**Homo sapiens Small ribosomal subunit protein bS21m (MRPS21) (entries 1 to 190 of 380)**

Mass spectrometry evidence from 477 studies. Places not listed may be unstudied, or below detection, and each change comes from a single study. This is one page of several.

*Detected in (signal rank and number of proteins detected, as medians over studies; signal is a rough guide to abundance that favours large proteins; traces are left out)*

iPSC-derived dopaminergic neurons — no. 1100 of 8800 (1 study)
intestine — no. 670 of 2600 (1 study)
jejunal enteroids — no. 1200 of 6700 (1 study)
VL-17A cells — no. 1200 of 6100 (1 study)
glioblastoma primary cells — no. 1000 of 3200 (1 study)
jejunal mucosa — no. 1700 of 6400 (1 study)
iPSC-derived endothelial cells — no. 1800 of 6700 (1 study)
dermal lymphatic endothelial cells — no. 1600 of 4600 (1 study)
SK-N-BE(2)-C cells — no. 1600 of 4700 (1 study)
MD55A3 cells — no. 2100 of 7700 (1 study)
jejunal enterocytes — no. 1900 of 6200 (1 study)
Flp-In 293 cells — no. 2100 of 7700 (1 study)
Flp-In T-REx 293 cells — no. 2300 of 8300 (1 study)
A549 cells (Homo sapiens with Influenza A virus) — no. 2400 of 8800 (2 studies, 2000 to 2800)
MCF10A cells — no. 2200 of 7200 (5 studies, 1200 to 3700)
iPSC-derived cardiomyocytes — no. 2100 of 6500 (3 studies, 910 to 3900)
KM12C cells — no. 2200 of 6800 (1 study)
KM12SM cells — no. 2200 of 6700 (1 study)
KM12 cells — no. 2200 of 6700 (1 study)
heart — no. 1800 of 4200 (1 study)
HMC3 cells — no. 2500 of 8100 (2 studies, 1900 to 3000)
C3A cells — no. 1600 of 3400 (1 study)
IMR-90 cells — no. 2400 of 7500 (1 study)
SK-N-BE(2) cells — no. 2400 of 7600 (1 study)
prostate cancer cells — no. 2300 of 7100 (3 studies, 1300 to 3500)
HSC-6 cells — no. 1600 of 3200 (1 study)
iPSC-derived midbrain dopaminergic neurons — no. 2300 of 6800 (2 studies, 1300 to 3300)
skin organoid epidermis — no. 2400 of 7100 (1 study)
myotubes — no. 1400 of 2500 (1 study)
mesenchymal stem cells — no. 2000 of 4800 (2 studies, 1000 to 2900)
H1299 cells — no. 2400 of 7300 (3 studies, 500 to 3800)
LS174T cells — no. 2200 of 6000 (1 study)
SCC-25 cells — no. 1700 of 3300 (1 study)
MCF-7 cells — no. 2400 of 6400 (16 studies, middle half 2100 to 2900)
BLM cells — no. 2600 of 7700 (1 study)
BE(2)-C cells — no. 2500 of 7400 (1 study)
HMy2.C1R cells — no. 2600 of 7700 (1 study)
A431 cells — no. 2400 of 6200 (2 studies, 1400 to 3300)
proximal tubular epithelial cells — no. 2400 of 6400 (1 study)
urothelial cells — no. 2700 of 7500 (1 study)
umbilical vein endothelial cells — no. 2400 of 5900 (3 studies, 2100 to 3400)
HEK293 Flp-In cells — no. 2900 of 8400 (1 study)
T-REx-293 cells — no. 2600 of 7100 (2 studies, 1900 to 3400)
SK-MEL-147 cells — no. 2800 of 8000 (1 study)
urothelial cells (Homo sapiens with BK polyomavirus) — no. 2800 of 7500 (1 study)
glioblastoma stem cells — no. 1600 of 2500 (1 study)
right atrium — no. 2400 of 5200 (2 studies, 2000 to 2700)
MelJuSo cells — no. 2700 of 6700 (1 study)
BT-20 cells — no. 2600 of 6000 (2 studies, 1700 to 3400)
A375R cells — no. 2500 of 5600 (1 study)
mobilized peripheral blood CD34+ cells — no. 3000 of 8300 (1 study)
stem cell-derived cardiomyocyte aggregates — no. 2100 of 4000 (1 study)
HEK293T cells — no. 2600 of 6300 (21 studies, middle half 2300 to 3100)
HEK293 cells — no. 2800 of 7100 (29 studies, middle half 2300 to 3700)
neural progenitor cells — no. 2900 of 7500 (2 studies, 2800 to 3000)
HepaRG cells — no. 1700 of 2400 (1 study)
HaCaT cells — no. 2100 of 3900 (3 studies, 720 to 5100)
embryonic stem cells — no. 2800 of 6900 (3 studies, 1700 to 3400)
RPMI-8226 cells — no. 2700 of 6200 (2 studies, 2600 to 2700)
SUM159PT cells — no. 2700 of 6400 (2 studies, 1900 to 3500)
A549 cells (Homo sapiens with Severe acute respiratory syndrome coronavirus 2) — no. 2300 of 4500 (1 study)
iPSC-derived midbrain progenitor cells — no. 2800 of 6700 (1 study)
CuFi-5 cells — no. 2100 of 3700 (1 study)
HepG2 cells — no. 2900 of 7000 (16 studies, middle half 2300 to 3400)
K562 cells — no. 2900 of 6900 (12 studies, middle half 2400 to 3500)
MEG-01 cells — no. 3000 of 7300 (2 studies, 2500 to 3500)
bone marrow plasma cells — no. 2200 of 3900 (1 study)
occipital artery — no. 2300 of 4200 (1 study)
cardiac organoids — no. 2800 of 6600 (1 study)
heart left ventricle — no. 2900 of 6800 (2 studies, 2800 to 3000)
leukemic stem/progenitor cells — no. 3100 of 7800 (1 study)
HT-1080 cells — no. 2900 of 6600 (2 studies, 2200 to 3500)
A2780 cells — no. 3100 of 7600 (2 studies, 3000 to 3100)
colon cancer cells — no. 2800 of 6100 (1 study)
U2OS cells — no. 3000 of 7200 (6 studies, 2700 to 4600)
myocardium — no. 1900 of 2800 (1 study)
endothelial colony forming cells — no. 3200 of 8300 (1 study)
coronary artery endothelial cells — no. 2500 of 4800 (1 study)
RCC4 cells — no. 2900 of 6300 (1 study)
trophectoderm-like cells — no. 3400 of 8600 (1 study)
cardiac microtissue — no. 2100 of 3300 (1 study)
kidney cortex — no. 2800 of 6200 (1 study)
pluripotent stem cells — no. 2700 of 5600 (1 study)
lung — no. 3400 of 8800 (1 study)
left ventricle myocardium — no. 1900 of 2800 (1 study)
Expi293F cells — no. 2100 of 3400 (1 study)
renal proximal tubular epithelial cells — no. 3200 of 7500 (1 study)
induced neurons — no. 3400 of 8700 (2 studies, 1800 to 5000)
induced pluripotent stem cells — no. 3300 of 7800 (10 studies, middle half 2600 to 4400)
CD4+ CAR-T cells — no. 2700 of 5100 (1 study)
H460 cells — no. 3000 of 6500 (1 study)
HCC1937 cells — no. 2400 of 4100 (1 study)
left ventricle — no. 2700 of 5000 (5 studies, 2000 to 3800)
143B cells — no. 2500 of 4500 (1 study)
AC16 cells — no. 3000 of 6500 (2 studies, 2300 to 3700)
differentiated neural progenitor cells — no. 2900 of 5900 (1 study)
Jurkat cells — no. 3300 of 7500 (7 studies, 600 to 5800)
SK-MEL-2 cells — no. 3100 of 6600 (1 study)
HCT116 cells — no. 2900 of 5700 (16 studies, middle half 2500 to 3300)
induced hepatocytes — no. 2900 of 5900 (1 study)
colon goblet cells — no. 3100 of 6800 (1 study)
lung adenocarcinoma cells — no. 3200 of 7100 (2 studies, 1800 to 4600)
colorectal adenoma — no. 3000 of 6300 (2 studies, 3000 to 3100)
A549 cells — no. 3300 of 7400 (10 studies, middle half 2000 to 3500)
renal proximal tubular epithelial cells (Homo sapiens with BK polyomavirus) — no. 3300 of 7500 (1 study)
skin fibroblasts — no. 2900 of 5700 (3 studies)
teratoma — no. 2300 of 3400 (1 study)
CD4+ T cells — no. 3400 of 7700 (2 studies, 2600 to 4200)
Merkel cell carcinoma xenograft tumor (Homo sapiens with Mus musculus) — no. 4000 of 11000 (1 study)
iPSC-derived macrophages — no. 3200 of 6400 (2 studies, 2400 to 3900)
A549-hACE2 cells (Homo sapiens with Severe acute respiratory syndrome coronavirus 2) — no. 3200 of 6700 (1 study)
HSMM-C3 cells — no. 2500 of 4100 (1 study)
HAP1 cells — no. 3400 of 7400 (6 studies, 1900 to 5500)
BT-549 cells — no. 2900 of 5200 (2 studies, 2100 to 3600)
QBI-293 cells — no. 3300 of 7000 (1 study)
A549-hACE2 cells — no. 3300 of 6700 (1 study)
NCI-H2030 cells — no. 3000 of 5600 (2 studies, 2600 to 3300)
iPSC-derived neurons — no. 3400 of 7400 (4 studies, 2100 to 4800)
acute myeloid leukemia cells — no. 2600 of 4300 (1 study)
LNCaP cells — no. 3200 of 6600 (3 studies, 2800 to 4700)
SK-HEP-1 cells — no. 2400 of 3600 (1 study)
RH36 cells — no. 2600 of 4300 (1 study)
HT-29 cells — no. 3500 of 7500 (5 studies, 1300 to 5100)
HepAD38 cells — no. 2700 of 4400 (1 study)
A375 cells — no. 3100 of 5800 (7 studies, 2400 to 4200)
imBMEP-A cells — no. 2400 of 3500 (1 study)
N/TERT-1 keratinocytes — no. 3400 of 6900 (1 study)
hematopoietic stem cells — no. 2400 of 3500 (1 study)
cholangiocytes — no. 3500 of 7500 (1 study)
Ramos cells — no. 3300 of 6600 (3 studies, 2000 to 4600)
KYSE-270 cells — no. 3700 of 8300 (1 study)
Panc-1 cells — no. 3300 of 6600 (3 studies, 2100 to 3600)
PNT1A cells — no. 3000 of 5300 (1 study)
THP-1 macrophages — no. 3100 of 5500 (2 studies, 2700 to 3400)
AMO-1 cells — no. 2600 of 3900 (2 studies, 1500 to 3700)
cerebral organoids — no. 3400 of 6800 (3 studies, 2600 to 4800)
colorectal cancer organoids — no. 3300 of 6300 (2 studies, 2700 to 3900)
neural stem cells — no. 3800 of 8400 (2 studies, 3400 to 4200)
D283 Med cells — no. 4100 of 9600 (1 study)
iPSC-derived microglia — no. 3400 of 6700 (2 studies, 2900 to 3900)
prostate cancer organoids — no. 3500 of 7100 (1 study)
intestinal organoid monolayers (Homo sapiens with microbial community) — no. 3300 of 6300 (1 study)
left atrium — no. 3100 of 5300 (1 study)
LPS141 cells — no. 3400 of 6600 (1 study)
NCI-H1975 cells — no. 3800 of 7900 (1 study)
EGI-1 cells — no. 3300 of 5800 (1 study)
NCI-H292 cells — no. 3300 of 6000 (1 study)
pancreatic duct-like organoids — no. 3100 of 5200 (2 studies, 2100 to 4000)
naive pluripotent stem cells — no. 2800 of 4300 (1 study)
Huh7 cells — no. 3700 of 7500 (8 studies, middle half 2200 to 4100)
interventricular septum — no. 3200 of 5400 (1 study)
MDA-MB-468 cells — no. 4000 of 8800 (2 studies, 3600 to 4500)
ERα-CALUX cells — no. 3000 of 4700 (1 study)
HUVEC — no. 3700 of 7500 (4 studies, 1900 to 4800)
T47D cells — no. 3500 of 6400 (2 studies, 3300 to 3600)
T cells — no. 3000 of 4900 (2 studies, 2500 to 3600)
kidney tubulointerstitium — no. 3600 of 6800 (1 study)
PC-3 cells — no. 3600 of 6900 (5 studies, 2700 to 5000)
SW1463 cells — no. 4000 of 8600 (1 study)
SW620 cells — no. 3600 of 6800 (3 studies, 3400 to 4200)
EA.hy926 cells — no. 3900 of 7900 (2 studies, 3200 to 4600)
SH-SY5Y cells — no. 3800 of 7500 (9 studies, middle half 3200 to 4400)
adrenal gland — no. 3600 of 6900 (2 studies, 3300 to 3900)
dermal fibroblasts — no. 3400 of 6200 (2 studies, 3300 to 3600)
Kasumi-1 cells — no. 2900 of 4500 (1 study)
A549-ACE2 cells — no. 3500 of 6300 (1 study)
MV4-11 cells — no. 3800 of 7400 (3 studies, 2100 to 5300)
soleus muscle — no. 3000 of 4700 (2 studies, 2200 to 3800)
bladder cancer cell lines — no. 3100 of 4900 (1 study)
HBEC3-KT cells — no. 3000 of 4600 (1 study)
fibroblasts — no. 3100 of 4700 (3 studies, 1900 to 3100)
RD cells — no. 3900 of 7700 (2 studies, 3400 to 4500)
intracellular in epithelial cells (Pseudomonas aeruginosa with Homo sapiens) — no. 2900 of 4200 (1 study)
patient-derived tumoroids — no. 3600 of 6600 (1 study)
monocyte-derived macrophages — no. 3500 of 6300 (2 studies, 3500 to 3600)
hepatocytes — no. 3100 of 4800 (2 studies, 2800 to 3500)
iPSC-derived astrocytes — no. 3700 of 6900 (3 studies, 3400 to 3900)
RKO cells — no. 3600 of 6500 (4 studies, 2700 to 4100)
Caco-2 cells (Homo sapiens with Severe acute respiratory syndrome coronavirus 2) — no. 3200 of 4900 (1 study)
hippocampus — no. 3300 of 5300 (1 study)
A549-ACE2 cells (Homo sapiens with Severe acute respiratory syndrome coronavirus 2) — no. 3600 of 6300 (1 study)
liver — no. 3400 of 5600 (5 studies, 2100 to 3900)
colorectal tumor — no. 4100 of 8000 (2 studies, 3300 to 5000)
1BR3-hTERT cells — no. 3900 of 7400 (1 study)
MM.1S cells — no. 3400 of 5400 (5 studies, 2000 to 4700)
CA1 region of hippocampus — no. 3400 of 5300 (1 study)
MDA-MB-231 cells — no. 3500 of 5700 (9 studies, middle half 3300 to 3800)
BT-474 cells — no. 4100 of 8000 (2 studies, 3600 to 4700)
22Rv1 cells — no. 3500 of 5600 (4 studies, 1900 to 3800)
RC-K8 cells — no. 4100 of 7800 (1 study)